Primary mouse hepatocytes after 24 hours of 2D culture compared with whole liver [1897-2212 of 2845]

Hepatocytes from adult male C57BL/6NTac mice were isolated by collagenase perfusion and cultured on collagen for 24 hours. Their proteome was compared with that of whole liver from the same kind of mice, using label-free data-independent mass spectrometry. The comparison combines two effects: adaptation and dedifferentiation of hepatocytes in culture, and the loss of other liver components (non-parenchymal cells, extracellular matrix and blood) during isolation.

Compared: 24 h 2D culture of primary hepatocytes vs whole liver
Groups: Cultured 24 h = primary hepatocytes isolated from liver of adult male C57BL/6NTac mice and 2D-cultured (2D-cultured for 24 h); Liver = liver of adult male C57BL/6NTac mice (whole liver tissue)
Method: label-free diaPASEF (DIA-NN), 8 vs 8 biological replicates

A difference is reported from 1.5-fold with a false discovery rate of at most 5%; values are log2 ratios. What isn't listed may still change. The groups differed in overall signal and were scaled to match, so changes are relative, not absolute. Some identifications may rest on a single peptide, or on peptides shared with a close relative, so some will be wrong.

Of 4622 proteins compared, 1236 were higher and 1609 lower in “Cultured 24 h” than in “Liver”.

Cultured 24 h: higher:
Hsd17b2 (Estradiol 17-beta-dehydrogenase 2)	+1.2, 8/8 agree
Tomm70 (Mitochondrial import receptor subunit TOM70)	+1.2, 8/8 agree
Ddx21 (Nucleolar RNA helicase 2)	+1.2, 8/8 agree
Flii (Protein flightless-1 homolog)	+1.2, 8/8 agree
Acacb (Acetyl-CoA carboxylase 2)	+1.2, 8/8 agree
Gars1 (Glycine--tRNA ligase)	+1.2, 8/8 agree
Cat (Catalase)	+1.2, 8/8 agree
Agxt2 (Alanine--glyoxylate aminotransferase 2, mitochondrial)	+1.2, 7/8 agree
Copb1 (Coatomer subunit beta)	+1.2, 8/8 agree
Hspd1 (60 kDa heat shock protein, mitochondrial)	+1.2, 8/8 agree
Tfip11 (Tuftelin-interacting protein 11)	+1.2, 8/8 agree
Cdk5rap3 (CDK5 regulatory subunit-associated protein 3)	+1.2, 8/8 agree
Zw10 (Centromere/kinetochore protein zw10 homolog)	+1.2, 8/8 agree
Pdhb (Pyruvate dehydrogenase E1 component subunit beta, mitochondrial)	+1.2, 8/8 agree
Aars1 (Alanine--tRNA ligase, cytoplasmic)	+1.1, 8/8 agree
Numb (Protein numb homolog)	+1.1, 8/8 agree
Acaa1a (3-ketoacyl-CoA thiolase A, peroxisomal)	+1.1, 8/8 agree
Rpl27a (Large ribosomal subunit protein uL15)	+1.1, 8/8 agree
Fndc3a (Fibronectin type-III domain-containing protein 3A)	+1.1, 8/8 agree
Hadha (Trifunctional enzyme subunit alpha, mitochondrial)	+1.1, 8/8 agree
Ttyh2 (Protein tweety homolog 2)	+1.1, 8/8 agree
Ganab (Neutral alpha-glucosidase AB)	+1.1, 7/8 agree
Pcyt2 (Ethanolamine-phosphate cytidylyltransferase)	+1.1, 8/8 agree
Seh1l (Nucleoporin SEH1)	+1.1, 8/8 agree
Gm4952 (Glycine N-acyltransferase-like protein)	+1.1, 8/8 agree
Esd (S-formylglutathione hydrolase)	+1.1, 7/8 agree
Nomo1 (BOS complex subunit NOMO1)	+1.1, 7/8 agree
Ppp2r1a (Serine/threonine-protein phosphatase 2A 65 kDa regulatory subunit A alpha isoform)	+1.1, 8/8 agree
Ndufs3 (NADH dehydrogenase [ubiquinone] iron-sulfur protein 3, mitochondrial)	+1.1, 7/8 agree
Asph (Aspartyl/asparaginyl beta-hydroxylase)	+1.1, 8/8 agree
Rab14 (Ras-related protein Rab-14)	+1.1, 8/8 agree
Anxa7 (Annexin A7)	+1.1, 8/8 agree
Tmed2 (Transmembrane emp24 domain-containing protein 2)	+1.1, 7/8 agree
Flot2 (Flotillin-2)	+1.1, 8/8 agree
Tm9sf2 (Transmembrane 9 superfamily member 2)	+1.1, 8/8 agree
Maob (Amine oxidase [flavin-containing] B)	+1.1, 7/8 agree
Ndufb1 (NADH dehydrogenase [ubiquinone] 1 beta subcomplex subunit 1)	+1.1, 8/8 agree
Macf1 (Microtubule-actin cross-linking factor 1, isoforms 1/2/3/4)	+1.1, 8/8 agree
Ahcyl1 (S-adenosylhomocysteine hydrolase-like protein 1)	+1.1, 7/7 agree
Tdrkh (Tudor and KH domain-containing protein)	+1.1, 8/8 agree
Fxr1 (RNA-binding protein FXR1)	+1.1, 8/8 agree
Cfl2 (Cofilin-2)	+1.1, 8/8 agree
Rtcb (RNA-splicing ligase RtcB homolog)	+1.1, 8/8 agree
Rpl30 (Large ribosomal subunit protein eL30)	+1.1, 8/8 agree
Tm9sf4 (Transmembrane 9 superfamily member 4)	+1.1, 7/8 agree
Uba5 (Ubiquitin-like modifier-activating enzyme 5)	+1.1, 8/8 agree
Cmas (N-acylneuraminate cytidylyltransferase)	+1.1, 8/8 agree
Iqgap1 (Ras GTPase-activating-like protein IQGAP1)	+1.1, 8/8 agree
Ndufb3 (NADH dehydrogenase [ubiquinone] 1 beta subcomplex subunit 3)	+1.1, 8/8 agree
Lypla1 (Acyl-protein thioesterase 1)	+1.1, 8/8 agree
Eif3m (Eukaryotic translation initiation factor 3 subunit M)	+1.1, 8/8 agree
Pom121 (Nuclear envelope pore membrane protein POM 121)	+1.1, 8/8 agree
Emc3 (ER membrane protein complex subunit 3)	+1.1, 7/8 agree
Cyp51a1 (Lanosterol 14-alpha demethylase)	+1.1, 8/8 agree
Nup54 (Nuclear pore complex protein Nup54)	+1.1, 8/8 agree
Cyp4a12a (Cytochrome P450 4A12A)	+1.1, 8/8 agree
Atp1b1 (Sodium/potassium-transporting ATPase subunit beta-1)	+1.1, 8/8 agree
Ero1b (ERO1-like protein beta)	+1.1, 8/8 agree
Vps13c (Intermembrane lipid transfer protein VPS13C)	+1.1, 7/7 agree
Ddx1 (ATP-dependent RNA helicase DDX1)	+1.1, 8/8 agree
Acad11 (Acyl-CoA dehydrogenase family member 11)	+1.1, 8/8 agree
Eif3k (Eukaryotic translation initiation factor 3 subunit K)	+1.1, 8/8 agree
Hspa4l (Heat shock 70 kDa protein 4L)	+1.1, 8/8 agree
Ccar1 (Cell division cycle and apoptosis regulator protein 1)	+1.1, 8/8 agree
Rab8a/Rab10/Rab8b/… (Ras-related protein Rab-8A)	+1.1, 8/8 agree
Poldip2 (Polymerase delta-interacting protein 2)	+1.1, 8/8 agree
Lrpprc (Leucine-rich PPR motif-containing protein, mitochondrial)	+1.1, 8/8 agree
Bphl (Serine hydrolase BPHL)	+1.1, 7/8 agree
Golph3 (Golgi phosphoprotein 3)	+1.1, 8/8 agree
Zfpl1 (Zinc finger protein-like 1)	+1.1, 8/8 agree
Clybl (Citramalyl-CoA lyase, mitochondrial)	+1.1, 8/8 agree
Scfd1 (Sec1 family domain-containing protein 1)	+1.1, 8/8 agree
Pik3ap1 (Phosphoinositide 3-kinase adapter protein 1)	+1.1, 8/8 agree
Gclc (Glutamate--cysteine ligase catalytic subunit)	+1.1, 7/8 agree
Mrpl18 (Large ribosomal subunit protein uL18m)	+1.1, 8/8 agree
Ncln (BOS complex subunit NCLN)	+1.1, 8/8 agree
Sfxn2 (Sideroflexin-2)	+1.1, 8/8 agree
Cldn3 (Claudin-3)	+1.1, 8/8 agree
Hoga1 (4-hydroxy-2-oxoglutarate aldolase, mitochondrial)	+1.1, 7/8 agree
Aldh2 (Aldehyde dehydrogenase, mitochondrial)	+1.1, 8/8 agree
Rpl14 (Large ribosomal subunit protein eL14)	+1.1, 8/8 agree
Pdia5 (Protein disulfide-isomerase A5)	+1.1, 8/8 agree
Tjp3 (Tight junction protein ZO-3)	+1.1, 8/8 agree
Dync1i2 (Cytoplasmic dynein 1 intermediate chain 2)	+1.1, 8/8 agree
Srsf6 (Serine/arginine-rich splicing factor 6)	+1.1, 8/8 agree
Ldhd (Probable D-lactate dehydrogenase, mitochondrial)	+1.1, 8/8 agree
Rnmt (mRNA cap guanine-N(7) methyltransferase)	+1.1, 8/8 agree
Dpyd (Dihydropyrimidine dehydrogenase [NADP(+)])	+1.1, 7/8 agree
Osbpl8 (Oxysterol-binding protein-related protein 8)	+1.1, 8/8 agree
Atpaf2 (ATP synthase mitochondrial F1 complex assembly factor 2)	+1.1, 6/6 agree
Cct5 (T-complex protein 1 subunit epsilon)	+1.1, 8/8 agree
Pwp1 (Periodic tryptophan protein 1 homolog)	+1.1, 8/8 agree
Ppm1f (Protein phosphatase 1F)	+1.1, 8/8 agree
Mrpl15 (Large ribosomal subunit protein uL15m)	+1.1, 8/8 agree
Map2k4 (Dual specificity mitogen-activated protein kinase kinase 4)	+1.1, 8/8 agree
Smu1 (WD40 repeat-containing protein SMU1)	+1.1, 8/8 agree
Endog (Endonuclease G, mitochondrial)	+1.1, 8/8 agree
Glyat (Glycine N-acyltransferase)	+1.0, 8/8 agree
Ndufaf4 (NADH dehydrogenase [ubiquinone] 1 alpha subcomplex assembly factor 4)	+1.0, 8/8 agree
Rufy1 (RUN and FYVE domain-containing protein 1)	+1.0, 7/7 agree
Dpm3 (Dolichol-phosphate mannosyltransferase subunit 3)	+1.0, 8/8 agree
Psme3 (Proteasome activator complex subunit 3)	+1.0, 8/8 agree
Rab32 (Ras-related protein Rab-32)	+1.0, 8/8 agree
Tfr2 (Transferrin receptor protein 2)	+1.0, 8/8 agree
Pura (Transcriptional activator protein Pur-alpha)	+1.0, 8/8 agree
Retsat (All-trans-retinol 13,14-reductase)	+1.0, 8/8 agree
Usp19 (Ubiquitin carboxyl-terminal hydrolase 19)	+1.0, 8/8 agree
Usp25 (Ubiquitin carboxyl-terminal hydrolase 25)	+1.0, 8/8 agree
Pkm (Pyruvate kinase PKM)	+1.0, 8/8 agree
Vdac3 (Non-selective voltage-gated ion channel VDAC3)	+1.0, 8/8 agree
Acad10 (Acyl-CoA dehydrogenase family member 10)	+1.0, 8/8 agree
Mthfd1 (C-1-tetrahydrofolate synthase, cytoplasmic)	+1.0, 8/8 agree
Eif3h (Eukaryotic translation initiation factor 3 subunit H)	+1.0, 8/8 agree
Tsfm (Elongation factor Ts, mitochondrial)	+1.0, 8/8 agree
Srrt (Serrate RNA effector molecule homolog)	+1.0, 8/8 agree
L2hgdh (L-2-hydroxyglutarate dehydrogenase, mitochondrial)	+1.0, 8/8 agree
Gatd1 (Glutamine amidotransferase-like class 1 domain-containing protein 1)	+1.0, 8/8 agree
Nfs1 (Cysteine desulfurase)	+1.0, 8/8 agree
Abcb11 (Bile salt export pump)	+1.0, 8/8 agree
Pgd (6-phosphogluconate dehydrogenase, decarboxylating)	+1.0, 8/8 agree
Ass1 (Argininosuccinate synthase)	+1.0, 8/8 agree
Actl6a (Actin-like protein 6A)	+1.0, 8/8 agree
Hsph1 (Heat shock protein 105 kDa)	+1.0, 8/8 agree
Mrpl39 (Large ribosomal subunit protein mL39)	+1.0, 8/8 agree
Ddx5 (Probable ATP-dependent RNA helicase DDX5)	+1.0, 8/8 agree
Prpf8 (Pre-mRNA-processing-splicing factor 8)	+1.0, 8/8 agree
Acadsb (Short/branched chain specific acyl-CoA dehydrogenase, mitochondrial)	+1.0, 7/8 agree
Acp6 (Lysophosphatidic acid phosphatase type 6)	+1.0, 8/8 agree
Atp1a1 (Sodium/potassium-transporting ATPase subunit alpha-1)	+1.0, 8/8 agree
Sts (Steryl-sulfatase)	+1.0, 8/8 agree
Polr2c (DNA-directed RNA polymerase II subunit RPB3)	+1.0, 8/8 agree
Ywhah (14-3-3 protein eta)	+1.0, 8/8 agree
Dazap1 (DAZ-associated protein 1)	+1.0, 8/8 agree
Usp5 (Ubiquitin carboxyl-terminal hydrolase 5)	+1.0, 8/8 agree
Ppt1 (Palmitoyl-protein thioesterase 1)	+1.0, 8/8 agree
Plin2 (Perilipin-2)	+1.0, 8/8 agree
Rps2 (Small ribosomal subunit protein uS5)	+1.0, 8/8 agree
Timm22 (Mitochondrial import inner membrane translocase subunit Tim22)	+1.0, 6/8 agree
Cept1 (Choline/ethanolaminephosphotransferase 1)	+1.0, 8/8 agree
Acadl (Long-chain specific acyl-CoA dehydrogenase, mitochondrial)	+1.0, 8/8 agree
Prpsap1 (Phosphoribosyl pyrophosphate synthase-associated protein 1)	+1.0, 8/8 agree
Coq5 (2-methoxy-6-polyprenyl-1,4-benzoquinol methylase, mitochondrial)	+1.0, 8/8 agree
Pkn1 (Serine/threonine-protein kinase N1)	+1.0, 8/8 agree
Mrpl13 (Large ribosomal subunit protein uL13m)	+1.0, 8/8 agree
Rpl15 (Large ribosomal subunit protein eL15)	+1.0, 8/8 agree
Gcn1 (Stalled ribosome sensor GCN1)	+1.0, 8/8 agree
Cyp2c54 (Cytochrome P450 2C54)	+1.0, 8/8 agree
Cmbl (Carboxymethylenebutenolidase homolog)	+1.0, 8/8 agree
Ndufa6 (NADH dehydrogenase [ubiquinone] 1 alpha subcomplex subunit 6)	+1.0, 8/8 agree
Alas1 (5-aminolevulinate synthase, non-specific, mitochondrial)	+1.0, 8/8 agree
Hspb1 (Heat shock protein beta-1)	+1.0, 7/8 agree
Fth1 (Ferritin heavy chain)	+1.0, 8/8 agree
Csnk2a1 (Casein kinase II subunit alpha)	+1.0, 7/8 agree
Abce1 (ATP-binding cassette sub-family E member 1)	+1.0, 8/8 agree
Phldb2 (Pleckstrin homology-like domain family B member 2)	+1.0, 8/8 agree
Hdhd3 (Haloacid dehalogenase-like hydrolase domain-containing protein 3)	+1.0, 7/8 agree
Usp16 (Ubiquitin carboxyl-terminal hydrolase 16)	+1.0, 8/8 agree
Ap1b1/Ap2b1 (AP-1 complex subunit beta-1)	+1.0, 8/8 agree

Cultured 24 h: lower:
Eif4ebp1 (Eukaryotic translation initiation factor 4E-binding protein 1)	-1.3, 8/8 agree
Vamp8 (Vesicle-associated membrane protein 8)	-1.3, 8/8 agree
Atox1 (Copper transport protein ATOX1)	-1.3, 8/8 agree
Ubl4a (Ubiquitin-like protein 4A)	-1.3, 8/8 agree
Tom1l2 (TOM1-like protein 2)	-1.3, 8/8 agree
Arl6ip4 (ADP-ribosylation factor-like protein 6-interacting protein 4)	-1.3, 8/8 agree
Dek (Protein DEK)	-1.3, 8/8 agree
Zeb1 (Zinc finger E-box-binding homeobox 1)	-1.3, 8/8 agree
Wtap (Pre-mRNA-splicing regulator WTAP)	-1.3, 8/8 agree
Ark2n (Protein ARK2N)	-1.3, 8/8 agree
Ccdc12 (Coiled-coil domain-containing protein 12)	-1.3, 8/8 agree
Znrd2 (Protein ZNRD2)	-1.3, 8/8 agree
Srsf4 (Serine/arginine-rich splicing factor 4)	-1.3, 8/8 agree
Bloc1s4 (Biogenesis of lysosome-related organelles complex 1 subunit 4)	-1.3, 8/8 agree
Gemin2 (Gem-associated protein 2)	-1.3, 8/8 agree
Snapin (SNARE-associated protein Snapin)	-1.3, 8/8 agree
Rbm3 (RNA-binding protein 3)	-1.3, 8/8 agree
Custos (Protein CUSTOS)	-1.3, 8/8 agree
Paxx (Protein PAXX)	-1.3, 8/8 agree
Bclaf1 (Bcl-2-associated transcription factor 1)	-1.3, 8/8 agree
Brd2 (Bromodomain-containing protein 2)	-1.3, 2/2 agree
Yipf6 (Protein YIPF6)	-1.3, 8/8 agree
Tmpo (Lamina-associated polypeptide 2, isoforms beta/delta/epsilon/gamma)	-1.3, 8/8 agree
Unkl (Putative E3 ubiquitin-protein ligase UNKL)	-1.3, 5/5 agree
Pitpna (Phosphatidylinositol transfer protein alpha isoform)	-1.3, 5/5 agree
Dcn (Decorin)	-1.3, 8/8 agree
Magi1 (Membrane-associated guanylate kinase, WW and PDZ domain-containing protein 1)	-1.3, 8/8 agree
Rbbp4/Rbbp7 (Histone-binding protein RBBP4)	-1.3, 8/8 agree
Ube2l3 (Ubiquitin-conjugating enzyme E2 L3)	-1.3, 8/8 agree
Lzts3 (Leucine zipper putative tumor suppressor 3)	-1.3, 8/8 agree
Mtus1 (Microtubule-associated tumor suppressor 1 homolog)	-1.3, 8/8 agree
Ube2a (Ubiquitin-conjugating enzyme E2 A)	-1.2, 8/8 agree
Klf3 (Krueppel-like factor 3)	-1.2, 8/8 agree
Serpina3k (Serine protease inhibitor A3K)	-1.2, 8/8 agree
Mtrfr (Mitochondrial translation release factor in rescue)	-1.2, 8/8 agree
Cd38 (ADP-ribosyl cyclase/cyclic ADP-ribose hydrolase 1)	-1.2, 8/8 agree
Lcat (Phosphatidylcholine-sterol acyltransferase)	-1.2, 8/8 agree
Hp (Haptoglobin)	-1.2, 8/8 agree
Cyrib (CYFIP-related Rac1 interactor B)	-1.2, 7/7 agree
Timm8b (Mitochondrial import inner membrane translocase subunit Tim8 B)	-1.2, 8/8 agree
Gpalpp1 (GPALPP motifs-containing protein 1)	-1.2, 8/8 agree
Limd1 (LIM domain-containing protein 1)	-1.2, 8/8 agree
Cd36 (Platelet glycoprotein 4)	-1.2, 8/8 agree
Znf281 (Zinc finger protein 281)	-1.2, 8/8 agree
Pja2 (E3 ubiquitin-protein ligase Praja-2)	-1.2, 8/8 agree
Npc2 (NPC intracellular cholesterol transporter 2)	-1.2, 8/8 agree
Synpo (Synaptopodin)	-1.2, 8/8 agree
Lamc1 (Laminin subunit gamma-1)	-1.2, 8/8 agree
Calm1/Calm2/Calm3 (Calmodulin-1)	-1.2, 8/8 agree
Aga (N(4)-(beta-N-acetylglucosaminyl)-L-asparaginase)	-1.2, 8/8 agree
Rassf7 (Ras association domain-containing protein 7)	-1.2, 7/7 agree
Tmod3 (Tropomodulin-3)	-1.2, 8/8 agree
Sh3gl1 (Endophilin-A2)	-1.2, 8/8 agree
Stmn1 (Stathmin)	-1.2, 8/8 agree
Ifitm3 (Interferon-induced transmembrane protein 3)	-1.2, 8/8 agree
Hpse (Heparanase)	-1.2, 8/8 agree
Igf2r (Cation-independent mannose-6-phosphate receptor)	-1.2, 8/8 agree
Serpinh1 (Serpin H1)	-1.2, 8/8 agree
Hmcn1 (Hemicentin-1)	-1.2, 8/8 agree
Bag3 (BAG family molecular chaperone regulator 3)	-1.2, 8/8 agree
Ceacam1 (Cell adhesion molecule CEACAM1)	-1.2, 8/8 agree
Ptges3 (Prostaglandin E synthase 3)	-1.2, 8/8 agree
Stx12 (Syntaxin-12)	-1.2, 8/8 agree
Ybx2 (Y-box-binding protein 2)	-1.2, 5/5 agree
Ubqln4 (Ubiquilin-4)	-1.2, 8/8 agree
Rex1bd (Required for excision 1-B domain-containing protein)	-1.2, 8/8 agree
C1s1 (Complement C1s-1 subcomponent)	-1.2, 8/8 agree
Dpy30 (Protein dpy-30 homolog)	-1.2, 7/8 agree
Pgrmc2 (Membrane-associated progesterone receptor component 2)	-1.2, 8/8 agree
Gimap4 (GTPase IMAP family member 4)	-1.2, 8/8 agree
Caap1 (Caspase activity and apoptosis inhibitor 1)	-1.2, 8/8 agree
Cltb (Clathrin light chain B)	-1.2, 8/8 agree
H1-0 (Histone H1.0)	-1.2, 8/8 agree
Snx15 (Sorting nexin-15)	-1.2, 8/8 agree
Azgp1 (Zinc-alpha-2-glycoprotein)	-1.2, 8/8 agree
Sptan1 (Spectrin alpha chain, non-erythrocytic 1)	-1.2, 8/8 agree
Pafah1b2 (Platelet-activating factor acetylhydrolase IB subunit alpha2)	-1.2, 8/8 agree
Hnrnpdl (Heterogeneous nuclear ribonucleoprotein D-like)	-1.2, 8/8 agree
Eef1d (Elongation factor 1-delta)	-1.2, 8/8 agree
Magix (PDZ domain-containing protein MAGIX)	-1.2, 8/8 agree
Nrbf2 (Nuclear receptor-binding factor 2)	-1.2, 8/8 agree
Ube2h (Ubiquitin-conjugating enzyme E2 H)	-1.2, 8/8 agree
Wnk1 (Serine/threonine-protein kinase WNK1)	-1.2, 8/8 agree
Nolc1 (Nucleolar and coiled-body phosphoprotein 1)	-1.2, 8/8 agree
Crb3 (Protein crumbs homolog 3)	-1.2, 8/8 agree
R3hcc1l (Coiled-coil domain-containing protein R3HCC1L)	-1.2, 8/8 agree
Rnaseh2c (Ribonuclease H2 subunit C)	-1.2, 8/8 agree
Irf2bp2/Irf2bpl (Interferon regulatory factor 2-binding protein 2)	-1.2, 8/8 agree
Arfgap3 (ADP-ribosylation factor GTPase-activating protein 3)	-1.2, 8/8 agree
Zfx (Zinc finger X-chromosomal protein)	-1.2, 8/8 agree
Ssu72 (RNA polymerase II subunit A C-terminal domain phosphatase SSU72)	-1.2, 8/8 agree
Atf2 (Cyclic AMP-dependent transcription factor ATF-2)	-1.2, 8/8 agree
Selenop (Selenoprotein P)	-1.2, 7/7 agree
Rbis (Ribosomal biogenesis factor)	-1.2, 8/8 agree
Irf2bpl (Probable E3 ubiquitin-protein ligase IRF2BPL)	-1.2, 8/8 agree
Ccdc43 (Coiled-coil domain-containing protein 43)	-1.2, 8/8 agree
Nup62 (Nuclear pore glycoprotein p62)	-1.2, 8/8 agree
Cfdp1 (Craniofacial development protein 1)	-1.2, 8/8 agree
Cobl (Protein cordon-bleu)	-1.2, 8/8 agree
Ankrd49 (Ankyrin repeat domain-containing protein 49)	-1.2, 8/8 agree
Rps19 (Small ribosomal subunit protein eS19)	-1.2, 8/8 agree
Hmgb1 (High mobility group protein B1)	-1.2, 8/8 agree
Vps72 (Vacuolar protein sorting-associated protein 72 homolog)	-1.2, 8/8 agree
Kgd4 (Alpha-ketoglutarate dehydrogenase component 4)	-1.1, 8/8 agree
Gpatch8 (G patch domain-containing protein 8)	-1.1, 8/8 agree
Lypla2 (Acyl-protein thioesterase 2)	-1.1, 8/8 agree
Terf2ip (Telomeric repeat-binding factor 2-interacting protein 1)	-1.1, 8/8 agree
Dda1 (DET1- and DDB1-associated protein 1)	-1.1, 8/8 agree
Foxj3 (Forkhead box protein J3)	-1.1, 8/8 agree
Bod1l/Bod1 (Biorientation of chromosomes in cell division protein 1-like 1)	-1.1, 8/8 agree
Sarnp (SAP domain-containing ribonucleoprotein)	-1.1, 8/8 agree
H1-1 (Histone H1.1)	-1.1, 8/8 agree
Klc2/Klc4 (Kinesin light chain 2)	-1.1, 8/8 agree
Pdap1 (28 kDa heat- and acid-stable phosphoprotein)	-1.1, 8/8 agree
Zyx (Zyxin)	-1.1, 8/8 agree
Apoa1 (Apolipoprotein A-I)	-1.1, 8/8 agree
Anapc13 (Anaphase-promoting complex subunit 13)	-1.1, 7/7 agree
Mcfd2 (Multiple coagulation factor deficiency protein 2 homolog)	-1.1, 7/8 agree
Pex19 (Peroxisomal biogenesis factor 19)	-1.1, 8/8 agree
Fdx2 (Ferredoxin-2, mitochondrial)	-1.1, 8/8 agree
Ostf1 (Osteoclast-stimulating factor 1)	-1.1, 8/8 agree
Ankrd17 (Ankyrin repeat domain-containing protein 17)	-1.1, 8/8 agree
Bloc1s2 (Biogenesis of lysosome-related organelles complex 1 subunit 2)	-1.1, 8/8 agree
Acbd6 (Acyl-CoA-binding domain-containing protein 6)	-1.1, 8/8 agree
Commd3 (COMM domain-containing protein 3)	-1.1, 8/8 agree
Cdkn2aipnl (CDKN2AIP N-terminal-like protein)	-1.1, 8/8 agree
Bri3bp (BRI3-binding protein)	-1.1, 8/8 agree
Tdo2 (Tryptophan 2,3-dioxygenase)	-1.1, 4/4 agree
Nufip2 (FMR1-interacting protein NUFIP2)	-1.1, 8/8 agree
Dtnbp1 (Dysbindin)	-1.1, 8/8 agree
Tpr (Nucleoprotein TPR)	-1.1, 8/8 agree
Dnajc9 (DnaJ homolog subfamily C member 9)	-1.1, 8/8 agree
Srrm2 (Serine/arginine repetitive matrix protein 2)	-1.1, 8/8 agree
Bola1 (BolA-like protein 1)	-1.1, 8/8 agree
Timm8a1 (Mitochondrial import inner membrane translocase subunit Tim8 A)	-1.1, 8/8 agree
Cdc42ep1 (Cdc42 effector protein 1)	-1.1, 8/8 agree
Stip1 (Stress-induced-phosphoprotein 1)	-1.1, 8/8 agree
Wbp11 (WW domain-binding protein 11)	-1.1, 8/8 agree
Cstf2t (Cleavage stimulation factor subunit 2 tau variant)	-1.1, 8/8 agree
Rplp2 (Large ribosomal subunit protein P2)	-1.1, 8/8 agree
Cttn (Src substrate cortactin)	-1.1, 8/8 agree
Luzp1 (Leucine zipper protein 1)	-1.1, 8/8 agree
Otud4 (OTU domain-containing protein 4)	-1.1, 8/8 agree
Cd1d1 (Antigen-presenting glycoprotein CD1d1)	-1.1, 8/8 agree
Paip1 (Polyadenylate-binding protein-interacting protein 1)	-1.1, 8/8 agree
Ca3 (Carbonic anhydrase 3)	-1.1, 8/8 agree
Cgnl1 (Cingulin-like protein 1)	-1.1, 8/8 agree
Q80X32 (UPF0461 protein C5orf24 homolog)	-1.1, 8/8 agree
Snrnp27 (U4/U6.U5 small nuclear ribonucleoprotein 27 kDa protein)	-1.1, 8/8 agree
Erc1 (ELKS/Rab6-interacting/CAST family member 1)	-1.1, 8/8 agree
Prp4k (Serine/threonine-protein kinase PRP4 homolog)	-1.1, 8/8 agree
Crip2 (Cysteine-rich protein 2)	-1.1, 8/8 agree
Rnf114 (E3 ubiquitin-protein ligase RNF114)	-1.1, 8/8 agree
App (Amyloid-beta precursor protein)	-1.1, 8/8 agree
Vps4a (Vacuolar protein sorting-associated protein 4A)	-1.1, 8/8 agree
Eif5a (Eukaryotic translation initiation factor 5A-1)	-1.1, 8/8 agree
Snap23 (Synaptosomal-associated protein 23)	-1.1, 8/8 agree
Fas (Tumor necrosis factor receptor superfamily member 6)	-1.1, 8/8 agree